EDEM1, alpha-1,2-Mannosidase, Sus scrofa

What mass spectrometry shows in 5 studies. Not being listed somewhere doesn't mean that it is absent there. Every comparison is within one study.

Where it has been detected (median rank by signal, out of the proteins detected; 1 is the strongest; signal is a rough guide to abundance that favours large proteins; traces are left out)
sperm: #840 of 1300 (1 study)
pancreas: #2700 of 6500 (2 studies, 1500 to 3900)
anterior pituitary cells: #3300 of 6400 (1 study)
pancreatic ductal organoids: #4900 of 8300 (1 study)